== Rattus norvegicus Integrator complex subunit 8 (Ints8) ==

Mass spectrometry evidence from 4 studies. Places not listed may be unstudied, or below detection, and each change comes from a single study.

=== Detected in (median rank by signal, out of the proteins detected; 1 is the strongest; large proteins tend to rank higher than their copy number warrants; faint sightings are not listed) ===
prostate  rank 2100 of 3900 (1 study)
heart primordium  rank 3200 of 7200 (1 study)
INS-1E cells  rank 4000 of 10000 (1 study)
primitive heart tube  rank 3600 of 7100 (1 study)
NR8383 cells  rank 4000 of 6000 (1 study)

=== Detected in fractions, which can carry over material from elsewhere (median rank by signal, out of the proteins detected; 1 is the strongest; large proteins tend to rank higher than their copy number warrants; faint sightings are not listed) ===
INS-1E cells, nucleus  rank 1400 of 9300 (1 study)
INS-1E cells, membranes  rank 2400 of 9300 (1 study)

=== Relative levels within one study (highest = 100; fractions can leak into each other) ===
fractions of INS-1E cells: nucleus 100, membranes 29, whole 15, cytoplasm 3

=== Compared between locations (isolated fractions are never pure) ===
Rattus norvegicus INS-1E cells | cytoplasm vs total lysate | 8.9x lower (n=3)
Rattus norvegicus INS-1E cells | membrane fraction vs total lysate | 1.6x higher (n=3)
Rattus norvegicus INS-1E cells | nucleus vs total lysate | 6x higher (n=3)